# Host proteins bound by HA-tagged SARS-CoV ORF8a in A549 cells

HA-tagged ORF8a of SARS-CoV was expressed in A549 human lung adenocarcinoma cells by lentiviral transduction and captured with anti-HA beads. The pull-downs were compared with control purifications from cells expressing unrelated HA-tagged proteins or from non-transduced cells. ORF8a is a small accessory protein that arose when a deletion in later human SARS-CoV isolates split ORF8 into two reading frames.

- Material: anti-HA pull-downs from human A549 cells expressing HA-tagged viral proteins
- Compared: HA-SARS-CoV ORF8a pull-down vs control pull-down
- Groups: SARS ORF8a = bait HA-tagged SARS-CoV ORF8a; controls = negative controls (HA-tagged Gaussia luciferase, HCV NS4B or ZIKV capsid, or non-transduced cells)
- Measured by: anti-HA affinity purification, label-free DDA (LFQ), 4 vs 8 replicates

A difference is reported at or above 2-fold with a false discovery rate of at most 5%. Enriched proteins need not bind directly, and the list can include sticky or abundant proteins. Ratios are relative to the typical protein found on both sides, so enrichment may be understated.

Of 2160 proteins tested, 3 were enriched.

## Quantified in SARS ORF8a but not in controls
Orf8a (sars8a) from Severe acute respiratory syndrome coronavirus: 4/4 replicates; Bridge-like lipid transfer protein family member 3B (BLTP3B) from Homo sapiens: 4/4 replicates; G-protein coupled receptor family C group 5 member B (GPRC5B) from Homo sapiens: 4/4 replicates.

Beyond the bait, the lipid transfer protein BLTP3B and the orphan receptor GPRC5B stand out, both found exclusively with ORF8a.